Mus musculus Lztfl1 Leucine zipper transcription factor-like protein 1

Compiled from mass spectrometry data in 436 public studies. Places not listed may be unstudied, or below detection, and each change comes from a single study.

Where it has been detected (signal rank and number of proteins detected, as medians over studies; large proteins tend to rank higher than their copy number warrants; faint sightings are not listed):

round spermatids  no. 150 of 6100 (2 studies, 140 to 160)
testis  no. 270 of 5200 (9 studies, middle half 190 to 400)
spermatocytes  no. 970 of 7000 (1 study)
primary neurons  no. 1200 of 9200 (1 study)
peripheral nerve  no. 840 of 2900 (1 study)
astrocytes  no. 1300 of 6800 (2 studies, 880 to 1700)
midbrain  no. 1400 of 5100 (1 study)
thymus  no. 1700 of 7800 (3 studies, 1300 to 2200)
forebrain  no. 1700 of 7600 (1 study)
lens  no. 1100 of 3100 (2 studies, 1100 to 1200)
neocortex  no. 1500 of 5100 (1 study)
late 2-cell embryo  no. 1500 of 5200 (2 studies, 1500 to 1600)
visceral adipose tissue  no. 1700 of 6300 (2 studies, 1700 to 1800)
neural retina  no. 1700 of 6200 (2 studies, 1600 to 1800)
mini-oocytes  no. 1700 of 6000 (1 study)
spermatogonia  no. 1700 of 5900 (2 studies, 1600 to 1700)
sciatic nerve  no. 1700 of 6400 (5 studies, 870 to 2300)
ventral tegmental area  no. 1200 of 3200 (1 study)
pancreatic islets  no. 1800 of 7200 (4 studies, 1700 to 2200)
peritoneal macrophages  no. 1800 of 6800 (1 study)
posterior presomitic mesoderm  no. 1900 of 7400 (1 study)
podocytes  no. 1900 of 7400 (1 study)
cochlea  no. 870 of 1500 (1 study)
spinal cord neural stem cells  no. 1700 of 5400 (1 study)
cultured microglia  no. 1900 of 7000 (1 study)
morula  no. 1500 of 4300 (2 studies, 1100 to 1900)
alveolar type 2 cells  no. 1400 of 3700 (1 study)
fibroblasts  no. 2100 of 7900 (1 study)
skin fibroblasts  no. 1700 of 5400 (1 study)
4-cell embryo  no. 1400 of 3600 (2 studies, 1200 to 1600)
lung fibroblasts  no. 2000 of 7100 (1 study)
somites  no. 2000 of 7500 (1 study)
peritoneal mast cells  no. 1600 of 4700 (1 study)
tenocytes  no. 1900 of 6200 (1 study)
anterior presomitic mesoderm  no. 2100 of 7500 (1 study)
late 1-cell embryo  no. 1700 of 5200 (2 studies, 1700 to 1800)
C2C12 cells  no. 2000 of 7200 (1 study)
8-cell embryo  no. 1500 of 3900 (2 studies, 1300 to 1700)
brain endothelial cells  no. 1700 of 4900 (4 studies, 1600 to 1900)
Hepa 1-6 cells  no. 1700 of 4500 (1 study)
calvarial osteoblasts  no. 1700 of 4800 (1 study)
full-grown oocytes  no. 1400 of 3200 (2 studies, 1300 to 1600)
retina  no. 1700 of 4500 (10 studies, middle half 1400 to 2100)
pluripotent stem cells  no. 2100 of 7000 (1 study)
olfactory bulb  no. 1600 of 3600 (3 studies, 1400 to 2500)
thalamus  no. 2400 of 8800 (1 study)
cultured hippocampal neurons  no. 1700 of 4400 (1 study)
CD8+ T cells  no. 2200 of 7100 (7 studies, 1200 to 4200)
1-cell embryo  no. 1300 of 2500 (1 study)
MII oocytes  no. 1900 of 5200 (2 studies, 1800 to 2100)
dorsal root ganglion  no. 2400 of 7900 (3 studies, 1600 to 3300)
B16-F10 cells  no. 2300 of 7400 (1 study)
embryo head  no. 2300 of 7400 (1 study)
hypothalamus  no. 2200 of 6300 (5 studies, 810 to 3500)
paw skin  no. 2300 of 6900 (2 studies)
epididymal white adipose tissue  no. 2200 of 6100 (2 studies, 2100 to 2200)
soleus muscle  no. 1900 of 4500 (2 studies, 1400 to 2300)
cortical cultures  no. 1800 of 4200 (1 study)
cortical astrocytes  no. 2200 of 6500 (1 study)
2-cell embryo  no. 1300 of 2200 (1 study)
pancreas  no. 2400 of 7400 (2 studies, 1900 to 3000)
sperm  no. 1900 of 4600 (2 studies, 1700 to 2100)
adipose tissue  no. 2400 of 6500 (1 study)
brain  no. 2100 of 5300 (34 studies, middle half 1600 to 2600)
neural progenitor cells  no. 2000 of 4600 (2 studies, 1600 to 2400)
subcutaneous adipose tissue  no. 2300 of 6200 (2 studies, 2100 to 2600)
reticulocytes  no. 1300 of 2000 (1 study)
heart left ventricle  no. 2100 of 5000 (3 studies, 1300 to 2400)
submandibular gland  no. 1900 of 3900 (1 study)
renal proximal tubule cells  no. 1400 of 2000 (1 study)
cortical cultures (Mus musculus with Human alphaherpesvirus 1)  no. 1900 of 4100 (1 study)
lens fiber cells  no. 1500 of 2300 (1 study)
sublingual gland  no. 1900 of 3900 (1 study)
prefrontal cortex  no. 2300 of 5600 (4 studies, 2000 to 2400)
corpus callosum  no. 2200 of 5100 (2 studies, 2100 to 2300)
cortical neurons  no. 2300 of 5800 (6 studies, 1400 to 3300)
liver sinusoidal endothelial cells  no. 2500 of 6500 (1 study)
immortalized bone marrow-derived macrophages  no. 1900 of 3900 (4 studies, 1800 to 4400)
peritoneal exudate cells  no. 2100 of 4700 (1 study)
blood progenitor cells  no. 2800 of 8300 (1 study)
spinal cord  no. 1800 of 3400 (4 studies, 1400 to 2200)
nucleus accumbens  no. 2300 of 5400 (1 study)
RAW264.7 cells (Mus musculus with Streptococcus suis)  no. 1700 of 2800 (1 study)
bEnd.3 cells  no. 2300 of 5300 (2 studies, 2100 to 2600)
embryonic cerebral cortex  no. 2500 of 6200 (2 studies, 2000 to 3100)
cardiac outflow tract  no. 2500 of 6200 (1 study)
frontal cortex  no. 2400 of 5400 (2 studies, 1800 to 3000)
subcutaneous white adipose tissue  no. 2700 of 7100 (2 studies, 2500 to 3000)
head  no. 2500 of 5800 (1 study)
embryonic fibroblasts  no. 2600 of 6500 (17 studies, middle half 2200 to 2900)
hippocampus  no. 2400 of 5100 (26 studies, middle half 1800 to 2700)
embryo  no. 2400 of 5400 (2 studies, 2100 to 2800)
B16 cells  no. 2500 of 5600 (1 study)
brainstem  no. 2400 of 5000 (2 studies, 2100 to 2700)
oocytes and preimplantation embryos  no. 1700 of 2600 (1 study)
NIH-3T3 cells  no. 2500 of 5300 (4 studies, 2300 to 3500)
C2C12 myotubes  no. 2100 of 3700 (4 studies, 980 to 4300)
skeletal muscle  no. 2500 of 5200 (4 studies, 1900 to 4700)
lung  no. 2700 of 6300 (14 studies, middle half 2400 to 3500)
spleen T cells  no. 2000 of 3300 (1 study)
dentate gyrus  no. 2400 of 4700 (1 study)
forepaw  no. 2000 of 3500 (1 study)
dentate gyrus granule cell layer  no. 2100 of 3700 (1 study)
Hoxb8-derived macrophages  no. 2500 of 5100 (2 studies, 2100 to 2900)
colon (Mus musculus with Citrobacter rodentium)  no. 2400 of 4700 (1 study)
striatum  no. 2600 of 5700 (7 studies, 1300 to 2900)
cerebral cortex  no. 2800 of 6300 (11 studies, middle half 1900 to 3000)
cerebellum  no. 2400 of 4500 (10 studies, middle half 2100 to 2700)
CD4+ T cells  no. 3000 of 7100 (7 studies, 1400 to 3900)
cortex  no. 2600 of 5400 (2 studies, 2100 to 3100)
oocytes  no. 2100 of 3700 (3 studies, 1800 to 2200)
gonadal adipose tissue  no. 2800 of 6400 (1 study)
retinal progenitor cells  no. 2500 of 4700 (1 study)
pericytes  no. 2500 of 5000 (1 study)
brown adipose tissue  no. 2800 of 6000 (4 studies, 2500 to 3300)
inhibitory forebrain neurons  no. 2200 of 3800 (1 study)
microglia  no. 2800 of 6100 (8 studies, middle half 2200 to 3100)
cortical neurons (Mus musculus with West Nile virus)  no. 2500 of 4800 (1 study)
back skin  no. 2200 of 3600 (1 study)
glomerulus  no. 2800 of 6100 (3 studies, 1600 to 3100)
lymph node T cells  no. 3000 of 7000 (1 study)
spinal cord macrophages  no. 3300 of 8400 (1 study)
large intestine  no. 3100 of 7300 (1 study)
left ventricle  no. 2600 of 4900 (4 studies, 2300 to 2800)
aorta  no. 2400 of 4200 (2 studies)
diaphragm  no. 2900 of 6100 (1 study)
kidney glomerulus  no. 3500 of 8800 (1 study)
intestine  no. 3300 of 7800 (2 studies, 2400 to 4200)
macrophages  no. 2800 of 5500 (2 studies, 2100 to 3400)
heart  no. 2600 of 4600 (17 studies, middle half 1900 to 3100)
cortico-hippocampal neurons  no. 2300 of 3800 (1 study)
right ventricle  no. 2700 of 4900 (3 studies, 2600 to 2900)
hippocampal CA pyramidal cell layer  no. 2300 of 3800 (1 study)
pancreatic epithelial cells  no. 2800 of 5400 (1 study)
γδT17 cells  no. 3000 of 6100 (1 study)
kidney tubules  no. 3000 of 6100 (2 studies, 2400 to 3600)
left atrium  no. 2800 of 5300 (2 studies, 2500 to 3200)
hippocampal neurons  no. 3400 of 7300 (2 studies, 2400 to 4300)
NCU10K cells  no. 2400 of 3600 (1 study)
B cells  no. 3200 of 6800 (2 studies, 2500 to 4000)
kidney  no. 3100 of 6300 (14 studies, middle half 2400 to 3400)
forebrain excitatory neurons  no. 2700 of 4700 (1 study)
mixed forebrain culture  no. 2300 of 3300 (1 study)
ovary  no. 3300 of 6900 (2 studies, 2500 to 4100)
primary myoblasts  no. 3100 of 6000 (1 study)
gonadal white adipocytes  no. 3500 of 7600 (1 study)
right atrium  no. 3000 of 5500 (2 studies, 2700 to 3300)
activated splenocytes  no. 2800 of 5000 (1 study)
CLU177 cells  no. 2600 of 4100 (1 study)
colon  no. 3800 of 8800 (3 studies, 2800 to 4500)
splenic red pulp macrophages  no. 3200 of 6400 (1 study)
glomeruli  no. 4000 of 9700 (1 study)
neuroblastoma tumor  no. 3700 of 8200 (2 studies, 3000 to 4400)
hepatocytes  no. 3100 of 5800 (2 studies, 1800 to 4400)
ML-1 cells  no. 3400 of 7000 (1 study)
spleen  no. 3600 of 7500 (9 studies, middle half 2700 to 4200)
CGR8 cells  no. 3200 of 6000 (1 study)
colon epithelial cells  no. 3500 of 7300 (2 studies, 3000 to 4100)
BV-2 cells  no. 3300 of 6200 (3 studies, 3100 to 4200)
embryonic stem cells  no. 3000 of 5100 (20 studies, middle half 2500 to 3100)
LLC cells  no. 3100 of 5500 (1 study)
N9 microglia  no. 3300 of 6300 (1 study)
bone marrow-derived macrophages  no. 3300 of 6300 (5 studies, 2200 to 3800)
spinal cord stem cell cultures  no. 2900 of 4900 (1 study)
mammary xenograft tumor (Homo sapiens with Mus musculus)  no. 3800 of 8100 (1 study)
liver  no. 3300 of 5900 (38 studies, middle half 2700 to 3600)
alveolar macrophages  no. 2700 of 4000 (1 study)
activated B cells  no. 3800 of 7800 (2 studies, 3500 to 4100)
NSC-34 cells  no. 3500 of 6300 (1 study)
Hoxb8 progenitor cells  no. 3000 of 4800 (1 study)
naive CD4+ T cells  no. 3000 of 4500 (1 study)
small intestine  no. 3400 of 6000 (2 studies, 2600 to 4300)
gastruloids  no. 3300 of 5500 (1 study)
thoracic aorta  no. 4000 of 7900 (1 study)
LM3 cells  no. 3400 of 5800 (1 study)
hematopoietic progenitor cells  no. 3700 of 6600 (1 study)
lung adenocarcinoma cells  no. 3400 of 5500 (1 study)
preCFU-E bone marrow progenitors  no. 3000 of 4400 (1 study)
T cells  no. 3800 of 6800 (2 studies, 2700 to 4800)
stomach  no. 4000 of 7700 (3 studies, 3300 to 4200)
mast cells  no. 3700 of 6600 (1 study)
spleen B cells  no. 3600 of 5900 (2 studies, 3500 to 3600)
pancreatic cancer organoids  no. 3400 of 5100 (1 study)
Ba/F3 cells  no. 3600 of 5700 (1 study)
RAW264.7 cells  no. 3400 of 5100 (2 studies)
muscle stem cells  no. 3700 of 5900 (2 studies, 3200 to 4200)
activated CD4+ T cells  no. 3400 of 4800 (1 study)
preosteoclasts  no. 3700 of 5600 (1 study)
bone marrow  no. 4400 of 7600 (2 studies, 3900 to 5000)
Th2 cells  no. 4500 of 7200 (1 study)
forearm bone  no. 4300 of 6400 (1 study)
MIN6 cells  no. 5300 of 8300 (1 study)
pancreatic cancer cells  no. 4900 of 7100 (1 study)
IMG microglial cells  no. 5300 of 8100 (1 study)

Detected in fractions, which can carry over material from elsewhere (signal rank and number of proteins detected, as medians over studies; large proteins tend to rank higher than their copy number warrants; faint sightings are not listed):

bone marrow, cytoplasm  no. 500 of 7300 (1 study)
testis, 80S ribosomes  no. 350 of 1400 (1 study)
bone marrow, membranes  no. 940 of 8900 (1 study)
cortical neuron neurites, neurites  no. 1100 of 4500 (1 study)
astrocytes, culture medium  no. 960 of 3400 (1 study)
C2C12 cells, cytoplasm  no. 1400 of 6900 (1 study)
hippocampus, cytosol  no. 1700 of 7800 (1 study)
cerebral cortex, cytosol  no. 1800 of 8200 (1 study)

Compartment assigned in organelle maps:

cytosol  E14TG2a cells

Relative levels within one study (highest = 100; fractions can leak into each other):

thymus 100, spleen 38
4-cell embryo 100, late 2-cell embryo 97, 8-cell embryo 94, late 1-cell embryo 90, down to blastocyst 37
cultured microglia 100, BV-2 cells 48, microglia 47
brain 100, kidney 70, liver 42
kidney 100, brain 97, heart 75, small intestine 72, down to bone marrow 45
fractions of neural stem cells: cytosol 100, whole 60, nucleus 14

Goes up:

trametinib plus nintedanib (3 days) vs untreated [secreted proteins in concentrated culture supernatant of mouse 9091 pancreatic cancer cells]: quantified only in 9091 day 3 (n=3)
trametinib plus nintedanib (7 days) vs untreated [secreted proteins in concentrated culture supernatant of mouse 9091 pancreatic cancer cells]: quantified only in 9091 day 7 (n=3)
activated vs naive [primary B cells from mouse lymph nodes]: 2.3x (n=3)
anti-CD40 (40 h) vs naive [B cells purified from lymph nodes of adult C57BL/6 mice]: 1.8x (n=3)
anti-IgM (40 h) vs naive [B cells purified from lymph nodes of adult C57BL/6 mice]: 1.6x (n=3)
Compound 27 Elovl1 inhibitor (5 days) vs vehicle [cytoplasmic fraction of bone marrow cells from INR leukemic mice co-cultured with bone marrow endothelial cells]: 1.6x (n=3)
LPS (10 ng/ml, 24 h) vs untreated [bone marrow-derived macrophages differentiated in vitro with M-CSF from C57BL/6J mice]: 1.7x (n=4)
neonatal vs normal-hearing adult [cochleae of male BALB/c mice vs cochleae of adult male BALB/c mice]: quantified only in Neonate (n=3)
50 nM rapamycin (40 h) vs DMSO in Elp3 knockout cells [mouse EPP2 pancreatic cancer cells with doxycycline-induced Cas9]: 1.5x (n=5)
96 h vs 0 h [mouse embryonic stem cell-derived gastruloids]: 1.7x (n=3)
120 h vs 0 h [mouse embryonic stem cell-derived gastruloids]: 1.6x (n=3)
LPS (24 h) vs untreated, in wild type cells [immortalized adult-derived mouse microglial (IMG) cells]: 2.2x (n=3)
hepatocyte Tsc1 knockout with RagA GTP vs wild type [livers of adult female mice after 24 h fasting]: 1.3x (n=4)
advanced NASH (fibrotic) vs normal [liver of mice]: 1.8x (n=8)
hepatocyte-specific Atg7 knockout vs control [cytoplasmic fraction of livers from 3-month-old C57BL/6 mice]: 2.2x
Neisseria OMVs (50 µg/mL, 24 h) vs PBS [mouse macrophages in culture]: 5x (n=3)
IFN-γ and LPS (24 h) vs untreated [mouse RAW264.7 macrophage cell line]: 2.3x (n=3, technical repeats)
p300/CBP double knockout (day 5) vs wild type [tibialis anterior skeletal muscle of adult mice]: 1.6x (n=3)

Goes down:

TLR9 ligand added vs none, in Rock1 knockout B cells stimulated with anti-IgM and anti-CD40 [splenic CD23+ B cells from mice, purified and stimulated in vitro]: 1.4x (n=4)
CD3/CD28 activation for 48 h vs non-stimulated, empty vector [primary CD4+ T cells from mice transduced with an empty vector]: 1.7x (n=4)
CRM12 C. rodentium-attached cells (6 dpi) vs uninfected [EpCAM+ colonic epithelial cells sorted from distal colon of C57BL/6 mice]: 1.6x (n=3)
CYLD-deficient vs wild-type, day 4 of reprogramming [mouse embryonic fibroblasts and early iPSC colonies during reprogramming with Yamanaka factors]: quantified only in WT day 4 (n=3)
day 3 vs day 0 of reprogramming, wild-type [mouse embryonic fibroblasts and early iPSC colonies during reprogramming with Yamanaka factors]: 2.4x (n=3)
Elp3 knockout vs control, both DMSO [mouse EPP2 pancreatic cancer cells with doxycycline-induced Cas9]: 1.6x (n=5)
Rbm20 R636Q knock-in vs wild type [NP-40 soluble fraction of left ventricles of 14-17 week old mice]: 1.5x (n=6)
osmotic stress (sucrose 450 mosm/L, 24 h) vs control medium, both Bpgm knockdown [mouse embryonic fibroblast (MEF) cells]: 2.5x (n=5)
postnatal day 5 vs day 2 [oocytes isolated from mouse ovaries]: 1.6x (n=6)
beta-cell Atg7 knockout vs littermate control [islets of Langerhans from young adult mice]: 1.4x (n=3)
human aromatase overexpression (AROM+) vs wild type [testis of 11-month-old male mice]: 1.9x (n=3)
NHWD870 (4 mg/kg, 3 weeks) vs untreated [testis of six-week-old male C57 mice]: 1.4x (n=3)

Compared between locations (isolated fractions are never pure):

kidney vs brain [Mus musculus]: 1.4x lower (n=2)
liver vs brain [Mus musculus]: 2.4x lower (n=2)
nucleus vs whole cell input [mouse neural stem cells]: 4.1x lower (n=4)
nucleus vs cytosol [mouse neural stem cells]: 6.8x lower (n=4)
thymus vs spleen [Mus musculus]: 2.2x higher (n=3)

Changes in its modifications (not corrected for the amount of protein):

S235 phosphorylation (Q9JHQ5): high KCl (56 mM, 5 min) vs low KCl (5.6 mM, 5 min) [cultured hippocampal neurons from mouse embryos (DIV21)]: 2.2x higher (n=4)